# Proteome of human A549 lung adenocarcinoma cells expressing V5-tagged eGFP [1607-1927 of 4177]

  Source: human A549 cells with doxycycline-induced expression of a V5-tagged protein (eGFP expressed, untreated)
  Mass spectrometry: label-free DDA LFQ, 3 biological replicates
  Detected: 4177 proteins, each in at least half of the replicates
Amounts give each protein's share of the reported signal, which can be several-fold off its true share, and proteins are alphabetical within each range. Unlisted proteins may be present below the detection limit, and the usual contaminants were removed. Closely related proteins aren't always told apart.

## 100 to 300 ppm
  AASDHPPT, L-aminoadipate-semialdehyde dehydrogenase-phosphopantetheinyl transferase
  ACADM, Medium-chain specific acyl-CoA dehydrogenase, mitochondrial
  ADK, Adenosine kinase
  BAG3, BAG family molecular chaperone regulator 3
  BZW2, eIF5-mimic protein 1
  CHCHD2/CHCHD2P9, Coiled-coil-helix-coiled-coil-helix domain-containing protein 2
  CHMP4B, Charged multivesicular body protein 4b
  DNMT1, DNA (cytosine-5)-methyltransferase 1
  DNPH1, 5-hydroxymethyl-dUMP N-hydrolase
  FKBP11, Peptidyl-prolyl cis-trans isomerase FKBP11
  FXR1, RNA-binding protein FXR1
  GRWD1, Glutamate-rich WD repeat-containing protein 1
  HSD17B12, Very-long-chain 3-oxoacyl-CoA reductase
  IMP4, U3 small nucleolar ribonucleoprotein protein IMP4
  LACTB, Serine beta-lactamase-like protein LACTB, mitochondrial
  LAMP1, Lysosome-associated membrane glycoprotein 1
  MBNL1/MBNL2, Muscleblind-like protein 1
  MUC13, Mucin-13
  NAA15, N-alpha-acetyltransferase 15, NatA auxiliary subunit
  NDUFA7, NADH dehydrogenase [ubiquinone] 1 alpha subcomplex subunit 7
  NUP88, Nuclear pore complex protein Nup88
  PAK4, Serine/threonine-protein kinase PAK 4
  POP1, Ribonucleases P/MRP protein subunit POP1
  PRPF40A, Pre-mRNA-processing factor 40 homolog A
  PSMF1, Proteasome inhibitor PI31 subunit
  RANBP2, E3 SUMO-protein ligase RanBP2
  RPF1, Ribosome production factor 1
  SAFB2, Scaffold attachment factor B2
  SCAMP1, Secretory carrier-associated membrane protein 1
  SEPTIN8, Septin-8
  SERPINB6, Serpin B6
  SLC25A10, Mitochondrial dicarboxylate carrier
  SLC38A2, Sodium-coupled neutral amino acid symporter 2
  SOAT1, Sterol O-acyltransferase 1
  SRP19, Signal recognition particle 19 kDa protein
  SUB1, Activated RNA polymerase II transcriptional coactivator p15
  TBL3, Transducin beta-like protein 3
  THOC2, THO complex subunit 2
  TPD52L2, Tumor protein D54
  TXNL1, Thioredoxin-like protein 1
  UBQLN4, Ubiquilin-4
  UTP14A, U3 small nucleolar RNA-associated protein 14 homolog A
  VAT1, Synaptic vesicle membrane protein VAT-1 homolog
  VIL1, Villin-1

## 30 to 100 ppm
  ABCF1, ATP-binding cassette sub-family F member 1
  ACAA1, 3-ketoacyl-CoA thiolase, peroxisomal
  ACAT2, Acetyl-CoA acetyltransferase, cytosolic
  ACSF2, Medium-chain acyl-CoA ligase ACSF2, mitochondrial
  ADD1, Alpha-adducin
  ADI1, Acireductone dioxygenase
  ADISSP, Adipose-secreted signaling protein
  AGPAT5, 1-acyl-sn-glycerol-3-phosphate acyltransferase epsilon
  AHCYL1/AHCYL2, S-adenosylhomocysteine hydrolase-like protein 1
  AKR7A2, Aflatoxin B1 aldehyde reductase member 2
  ALDH16A1, Aldehyde dehydrogenase family 16 member A1
  ALDH4A1, Delta-1-pyrroline-5-carboxylate dehydrogenase, mitochondrial
  ALDH5A1, Succinate-semialdehyde dehydrogenase, mitochondrial
  ALDH6A1, Methylmalonate-semialdehyde/malonate-semialdehyde dehydrogenase [acylating], mitochondrial
  ALDH9A1, 4-trimethylaminobutyraldehyde dehydrogenase
  ANXA13, Annexin A13
  ANXA6, Annexin A6
  AP1G1, AP-1 complex subunit gamma-1
  AP1M1, AP-1 complex subunit mu-1
  AP2A1, AP-2 complex subunit alpha-1
  AP2M1, AP-2 complex subunit mu
  AP2S1, AP-2 complex subunit sigma
  AP3D1, AP-3 complex subunit delta-1
  APOL2, Apolipoprotein L2
  ARF6, ADP-ribosylation factor 6
  ARGLU1, Arginine and glutamate-rich protein 1
  ARSL, Arylsulfatase L
  ATP6V1F, V-type proton ATPase subunit F
  BCL2L13, Bcl-2-like protein 13
  BID, BH3-interacting domain death agonist
  BMS1, Ribosome biogenesis protein BMS1 homolog
  BPHL, Serine hydrolase BPHL
  BRI3BP, BRI3-binding protein
  CD99L2, CD99 antigen-like protein 2
  CDC37, Hsp90 co-chaperone Cdc37
  CELF1, CUGBP Elav-like family member 1
  CHERP, Calcium homeostasis endoplasmic reticulum protein
  CHLSN, Protein cholesin
  CHMP4A, Charged multivesicular body protein 4a
  CIAPIN1, Anamorsin
  CLMN, Calmin
  CLU, Clusterin
  CMAS, N-acylneuraminate cytidylyltransferase
  CNIH4, Protein cornichon homolog 4
  CNN3, Calponin-3
  COPG1, Coatomer subunit gamma-1
  COPS6, COP9 signalosome complex subunit 6
  CSNK1A1, Casein kinase I isoform alpha
  CTNNBL1, Beta-catenin-like protein 1
  CTSA, Lysosomal protective protein
  CYB5R1, NADH-cytochrome b5 reductase 1
  CYBA, Cytochrome b-245 light chain
  DDRGK1, DDRGK domain-containing protein 1
  DDX47, Probable ATP-dependent RNA helicase DDX47
  DDX54, ATP-dependent RNA helicase DDX54
  DERA, Deoxyribose-phosphate aldolase
  DHRS4, Dehydrogenase/reductase SDR family member 4
  DNAJC10, DnaJ homolog subfamily C member 10
  DNAJC9, DnaJ homolog subfamily C member 9
  DNM1L, Dynamin-1-like protein
  DTD1, D-aminoacyl-tRNA deacylase 1
  EEF1E1, Eukaryotic translation elongation factor 1 epsilon-1
  EHD2, EH domain-containing protein 2
  EMC1, ER membrane protein complex subunit 1
  EMC7, Endoplasmic reticulum membrane protein complex subunit 7
  ERGIC3, Endoplasmic reticulum-Golgi intermediate compartment protein 3
  ETF1, Eukaryotic peptide chain release factor subunit 1
  EXOSC10, Exosome complex component 10
  EXOSC4, Exosome complex component RRP41
  FAM136A, Protein FAM136A
  FAM98A, Protein FAM98A
  FASTKD2, FAST kinase domain-containing protein 2, mitochondrial
  FDPS, Farnesyl pyrophosphate synthase
  FDX1, Adrenodoxin, mitochondrial
  FKBP9, Peptidyl-prolyl cis-trans isomerase FKBP9
  FN3KRP, Ketosamine-3-kinase
  FOCAD, Focadhesin
  GAR1, H/ACA ribonucleoprotein complex subunit 1
  GCLC, Glutamate--cysteine ligase catalytic subunit
  GNA13, Guanine nucleotide-binding protein subunit alpha-13
  GNL2, Nucleolar GTP-binding protein 2
  GOLGA2, Golgin subfamily A member 2
  GOLGB1, Golgin subfamily B member 1
  GOSR1, Golgi SNAP receptor complex member 1
  GPATCH4, G patch domain-containing protein 4
  GPS1, COP9 signalosome complex subunit 1
  GRB2, Growth factor receptor-bound protein 2
  GSN, Gelsolin
  GSS, Glutathione synthetase
  HAGH, Hydroxyacylglutathione hydrolase, mitochondrial
  HEXB, Beta-hexosaminidase subunit beta
  HGS, Hepatocyte growth factor-regulated tyrosine kinase substrate
  HLTF, Helicase-like transcription factor
  HMBS, Porphobilinogen deaminase
  IGF2BP3, Insulin-like growth factor 2 mRNA-binding protein 3
  IK, Protein Red
  INTS3, Integrator complex subunit 3
  IPO9, Importin-9
  ITGB5, Integrin beta-5
  IVD, Isovaleryl-CoA dehydrogenase, mitochondrial
  KDELR1, ER lumen protein-retaining receptor 1
  KIF23, Kinesin-like protein KIF23
  LAMB1, Laminin subunit beta-1
  LANCL1, Glutathione S-transferase LANCL1
  LARS1, Leucine--tRNA ligase, cytoplasmic
  LAS1L, Ribosomal biogenesis protein LAS1L
  LHPP, Phospholysine phosphohistidine inorganic pyrophosphate phosphatase
  LRPAP1, Alpha-2-macroglobulin receptor-associated protein
  LSM12, Protein LSM12
  LSM2, U6 snRNA-associated Sm-like protein LSm2
  LSM4, U6 snRNA-associated Sm-like protein LSm4
  LUC7L3, Luc7-like protein 3
  MACF1, Microtubule-actin cross-linking factor 1, isoforms 1/2/3/4/5
  MAP2K2, Dual specificity mitogen-activated protein kinase kinase 2
  MECP2, Methyl-CpG-binding protein 2
  MID1, E3 ubiquitin-protein ligase Midline-1
  MIPEP, Mitochondrial intermediate peptidase
  MMAB, Corrinoid adenosyltransferase MMAB
  MOB1A, MOB kinase activator 1A
  MRPL11, Large ribosomal subunit protein uL11m
  MRPL2, Large ribosomal subunit protein uL2m
  MRPL32, Large ribosomal subunit protein bL32m
  MRPL38, Large ribosomal subunit protein mL38
  MRPL39, Large ribosomal subunit protein mL39
  MRPL43, Large ribosomal subunit protein mL43
  MRPS24, Small ribosomal subunit protein uS3m
  MRPS25, Small ribosomal subunit protein mS25
  MSH2, DNA mismatch repair protein Msh2
  MT-ATP8, ATP synthase F(0) complex subunit 8
  MTUS1, Microtubule-associated tumor suppressor 1
  MYG1, MYG1 exonuclease
  NAXE, NAD(P)H-hydrate epimerase
  NCAPD2, Condensin complex subunit 1
  NCAPG, Condensin complex subunit 3
  NCAPH, Condensin complex subunit 2
  NCEH1, Neutral cholesterol ester hydrolase 1
  NCLN, BOS complex subunit NCLN
  NCOA5, Nuclear receptor coactivator 5
  NDRG1, Protein NDRG1
  NDUFA12, NADH dehydrogenase [ubiquinone] 1 alpha subcomplex subunit 12
  NDUFA2, NADH dehydrogenase [ubiquinone] 1 alpha subcomplex subunit 2
  NDUFV3, NADH dehydrogenase [ubiquinone] flavoprotein 3, mitochondrial
  NENF, Neudesin
  NOB1, RNA-binding protein NOB1
  NOL6, Nucleolar protein 6
  NOL7, U3 small nucleolar RNA-associated protein NOL7
  NR0B1, Nuclear receptor subfamily 0 group B member 1
  NT5C, 5'(3')-deoxyribonucleotidase, cytosolic type
  NUP155, Nuclear pore complex protein Nup155
  NUP205, Nuclear pore complex protein Nup205
  NUP214, Nuclear pore complex protein Nup214
  NUP37, Nucleoporin Nup37
  NUP43, Nucleoporin Nup43
  NUP50, Nuclear pore complex protein Nup50
  NUP54, Nucleoporin p54
  NUP85, Nuclear pore complex protein Nup85
  OAS3, 2'-5'-oligoadenylate synthase 3
  OGT, UDP-N-acetylglucosamine--peptide N-acetylglucosaminyltransferase 110 kDa subunit
  OPA1, Dynamin-like GTPase OPA1, mitochondrial
  OS9, Protein OS-9
  P3H1, Prolyl 3-hydroxylase 1
  P4HA1, Prolyl 4-hydroxylase subunit alpha-1
  PACSIN2, Protein kinase C and casein kinase substrate in neurons protein 2
  PALS2, Protein PALS2
  PARN, Poly(A)-specific ribonuclease PARN
  PC, Pyruvate carboxylase, mitochondrial
  PCLAF, PCNA-associated factor
  PDCD10, Programmed cell death protein 10
  PDE3A, cGMP-inhibited 3',5'-cyclic phosphodiesterase 3A
  PDS5A, Sister chromatid cohesion protein PDS5 homolog A
  PDXDC1, Pyridoxal-dependent decarboxylase domain-containing protein 1
  PDZK1, Na(+)/H(+) exchange regulatory cofactor NHE-RF3
  PELO, Protein pelota homolog
  PEPD, Xaa-Pro dipeptidase
  PFDN1, Prefoldin subunit 1
  PFDN6, Prefoldin subunit 6
  PIP4K2C, Phosphatidylinositol 5-phosphate 4-kinase type-2 gamma
  PLD3, 5'-3' exonuclease PLD3
  PNO1, RNA-binding protein PNO1
  POLD2, DNA polymerase delta subunit 2
  POLR1A, DNA-directed RNA polymerase I subunit RPA1
  POLRMT, DNA-directed RNA polymerase, mitochondrial
  PPP1R7, Protein phosphatase 1 regulatory subunit 7
  PPP2R2A, Serine/threonine-protein phosphatase 2A 55 kDa regulatory subunit B alpha isoform
  PQBP1, Polyglutamine-binding protein 1
  PREB, Guanine nucleotide-exchange factor SEC12
  PRKAR1A, cAMP-dependent protein kinase type I-alpha regulatory subunit
  PRKRA, Interferon-inducible double-stranded RNA-dependent protein kinase activator A
  PRPF31, U4/U6 small nuclear ribonucleoprotein Prp31
  PSMA4, Proteasome subunit alpha type-4
  PTP4A1/PTP4A2, Protein tyrosine phosphatase type IVA 1
  PTPN1, Tyrosine-protein phosphatase non-receptor type 1
  PTPN12, Tyrosine-protein phosphatase non-receptor type 12
  RAB32, Ras-related protein Rab-32
  RAB35, Ras-related protein Rab-35
  RAB5B, Ras-related protein Rab-5B
  RALB, Ras-related protein Ral-B
  RANGAP1, Ran GTPase-activating protein 1
  RAVER1, Ribonucleoprotein PTB-binding 1
  RBM12, RNA-binding protein 12
  RBM42, RNA-binding protein 42
  RCC2, Protein RCC2
  RDH10, Retinol dehydrogenase 10
  RFC5, Replication factor C subunit 5
  RNF40, E3 ubiquitin-protein ligase BRE1B
  RO60, RNA-binding protein RO60
  RPF2, Ribosome production factor 2 homolog
  RPS6KA3, Ribosomal protein S6 kinase alpha-3
  RRAS, Ras-related protein R-Ras
  RRP1, Ribosomal RNA processing protein 1 homolog A
  RRP15, RRP15-like protein
  RRP8, Ribosomal RNA-processing protein 8
  RSU1, Ras suppressor protein 1
  S100A13, Protein S100-A13
  SAP18, Histone deacetylase complex subunit SAP18
  SCRIB, Protein scribble homolog
  SDHC, Succinate dehydrogenase cytochrome b560 subunit, mitochondrial
  SEC61A1, Protein transport protein Sec61 subunit alpha isoform 1
  SEC63, Translocation protein SEC63 homolog
  SEL1L, Protein sel-1 homolog 1
  SHTN1, Shootin-1
  SLC16A1, Monocarboxylate transporter 1
  SLC25A12, Electrogenic aspartate/glutamate antiporter SLC25A12, mitochondrial
  SLC25A24, Mitochondrial adenyl nucleotide antiporter SLC25A24
  SMS, Spermine synthase
  SNAP23, Synaptosomal-associated protein 23
  SNW1, SNW domain-containing protein 1
  SON, Protein SON
  SP3, Transcription factor Sp3
  SPCS3, Signal peptidase complex subunit 3
  SPG7, Mitochondrial inner membrane m-AAA protease component paraplegin
  SRP54, Signal recognition particle subunit SRP54
  STRN, Striatin
  STT3A, Dolichyl-diphosphooligosaccharide--protein glycosyltransferase subunit STT3A
  SUGT1, Protein SGT1 homolog
  SUMF2, Inactive C-alpha-formylglycine-generating enzyme 2
  SYMPK, Symplekin
  SYNGR2, Synaptogyrin-2
  SYPL1, Synaptophysin-like protein 1
  TACC2, Transforming acidic coiled-coil-containing protein 2
  TCERG1, Transcription elongation regulator 1
  TGOLN2, Trans-Golgi network integral membrane protein 2
  TIMM29, Mitochondrial import inner membrane translocase subunit Tim29
  TMA16, Translation machinery-associated protein 16
  TMEM106B, Transmembrane protein 106B
  TMEM33, Transmembrane protein 33
  TNKS1BP1, 182 kDa tankyrase-1-binding protein
  TNPO3, Transportin-3
  TOMM22, Mitochondrial import receptor subunit TOM22 homolog
  TOP2B, DNA topoisomerase 2-beta
  TPD52, Tumor protein D52
  TRIM16, Tripartite motif-containing protein 16
  TRMT6, tRNA (adenine(58)-N(1))-methyltransferase non-catalytic subunit TRM6
  TSNAX, Translin-associated protein X
  TSR1, Pre-rRNA-processing protein TSR1 homolog
  TTN, Titin
  TUBG1/TUBG2, Tubulin gamma-1 chain
  TWF2, Twinfilin-2
  TXLNA, Alpha-taxilin
  UACA, Uveal autoantigen with coiled-coil domains and ankyrin repeats
  UBE2A, Ubiquitin-conjugating enzyme E2 A
  UBE2V1, Ubiquitin-conjugating enzyme E2 variant 1
  UFL1, E3 UFM1-protein ligase 1
  UGT1A7/UGT1A9/UGT1A8, UDP-glucuronosyltransferase 1A7
  UMPS, Uridine 5'-monophosphate synthase
  UNC93B1, Protein unc-93 homolog B1
  UPF1, Regulator of nonsense transcripts 1
  USP9X, Ubiquitin carboxyl-terminal hydrolase 9X
  UTP15, U3 small nucleolar RNA-associated protein 15 homolog
  UTP20, Small subunit processome component 20 homolog
  VMP1, Vacuole membrane protein 1
  WBP11, WW domain-binding protein 11
  WDR5, WD repeat-containing protein 5
  YLPM1, YLP motif-containing protein 1
  YY1, Transcriptional repressor protein YY1
  ZC3H15, Zinc finger CCCH domain-containing protein 15
  ZMPSTE24, CAAX prenyl protease 1 homolog